**PE 32:3**

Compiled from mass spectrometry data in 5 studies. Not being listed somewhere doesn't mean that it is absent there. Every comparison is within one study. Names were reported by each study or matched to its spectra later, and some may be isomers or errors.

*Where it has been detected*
eggs (Aedes albopictus): 1 study
shoot (Arabidopsis thaliana): 1 study
leaf (Arabidopsis thaliana): 1 study
root (Arabidopsis thaliana): 1 study
BT-549 cells (Homo sapiens): 1 study
CH12 cells (Mus musculus): 1 study

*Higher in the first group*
eleostearic acid (25 µM, 8 h) vs vehicle, both with non-targeting siRNA, in human BT-549 breast cancer cells: 11× (n=3)
eleostearic acid (25 µM, 8 h) vs vehicle, both with ACSL1 siRNA, in human BT-549 breast cancer cells: 14× (n=3)
heat stress (38 °C, 1 day) vs control (22 °C), in upper-ground parts of 17-day-old Arabidopsis thaliana Col-0 plants grown on agar plates: 2.5× (n=3)